## E3 ubiquitin-protein ligase TRIM68 (TRIM68) in Homo sapiens [Q6AZZ1]

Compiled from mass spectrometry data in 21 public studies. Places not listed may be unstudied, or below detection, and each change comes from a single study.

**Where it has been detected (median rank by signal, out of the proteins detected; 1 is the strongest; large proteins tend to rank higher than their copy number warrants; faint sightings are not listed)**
  VCaP cells  no. 800 of 7100 (1 study)
  T-REx-293 cells  no. 1300 of 8900 (1 study)
  skeletal muscle myotubes  no. 1300 of 3600 (1 study)
  Caco-2 cells  no. 2400 of 4200 (1 study)
  SEM cells  no. 3600 of 8100 (1 study)
  LNCaP cells  no. 4200 of 6300 (1 study)
  LNCaP AI cells  no. 4700 of 6700 (1 study)

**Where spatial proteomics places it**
  cytosol, including cytoskeleton  HCC827 cells, NCI-H322 cells
  cytosol  U2OS cells, HEK293 cells

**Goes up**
  human HEK cells with inducible His-tagged SPG7 | doxycycline-induced SPG7 E409Q vs uninduced (DMSO) | 1.7-fold (n=5)
  H9 human embryonic stem cells differentiating into induced neurons by NGN2 induction | day 1 vs day 0 of neuronal differentiation | 1.6-fold (n=2)
  H9 human embryonic stem cells differentiating into induced neurons by NGN2 induction | day 2 vs day 0 of neuronal differentiation | 1.9-fold (n=2)
  H9 human embryonic stem cells differentiating into induced neurons by NGN2 induction | day 4 vs day 0 of neuronal differentiation | 2.4-fold (n=2)
  H9 human embryonic stem cells differentiating into induced neurons by NGN2 induction | day 6 vs day 0 of neuronal differentiation | 2.5-fold (n=2); this study has 3 more such comparisons
  human Ff-I01 iPSCs differentiated into hepatocyte-like cells in 2D culture | day 7 of differentiation vs day 0 iPSCs | 1.4-fold (n=3)
  human PaTu-8988T pancreatic cancer cells | 5 uM brequinar (24 h) vs DMSO | 1.5-fold (n=3)
  human RC-K8 lymphoma cell clones | ZNF217 knockout vs wild type | 1.5-fold (n=4)

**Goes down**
  proliferative early-passage human IMR90 lung fibroblasts | DMAG-17 (3 days) vs untreated | 1.7-fold (n=3)
  human LNCaP cells | compound T (48 h) vs DMSO | 2.6-fold (n=3)
  early-stage non-small cell lung cancer tumours | squamous cell carcinoma vs adenocarcinoma | 1.4-fold (n=32)
  human PANC-1 pancreatic cancer cells | PRLX-93936 (500 nM, 10 h) vs DMSO | 2-fold (n=3)
  human PC3 cells | compound T (48 h) vs DMSO | 1.5-fold (n=3)
  human PC-3 prostate cancer cells | β-boswellic acid (50 µM, 48 h) vs untreated | 2.8-fold (n=3)
  in vitro differentiated human SGBS adipocytes | 10 µM TBBPA vs DMSO (8 days) | 1.6-fold (n=4)
  in vitro differentiated human SGBS adipocytes | 10 µM TCBPA vs DMSO (8 days) | 1.5-fold (n=4)